== FAD assembly factor SdhE (sdhE), Pseudomonas aeruginosa ==

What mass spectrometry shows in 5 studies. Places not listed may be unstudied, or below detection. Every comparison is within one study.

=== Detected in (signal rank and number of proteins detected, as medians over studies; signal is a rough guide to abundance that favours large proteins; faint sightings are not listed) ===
cultured cells (Pseudomonas aeruginosa with Pseudomonas phage phiKZ) | no. 1400 of 3300 (1 study)
cultured cells | no. 1700 of 3300 (5 studies, 710 to 2200)

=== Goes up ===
hydrogen peroxide (2 h) vs untreated 2 h control, in Pseudomonas aeruginosa clinical isolate LESB58 grown in cation-adjusted Mueller-Hinton broth: 2.1× (n=4)

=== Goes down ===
piperacillin (4 h) vs untreated 4 h control, in Pseudomonas aeruginosa clinical isolate LESB58 grown in cation-adjusted Mueller-Hinton broth: 1.6× (n=4)
oxaborole-resistant mutant 5 vs wild type, in Pseudomonas aeruginosa cultured in LB medium to early stationary phase: 1.7× (n=4)
oxaborole-resistant mutant 7 vs wild type, in Pseudomonas aeruginosa cultured in LB medium to early stationary phase: 1.7× (n=4)
oxaborole-resistant mutant 11 vs wild type, in Pseudomonas aeruginosa cultured in LB medium to early stationary phase: 1.9× (n=4)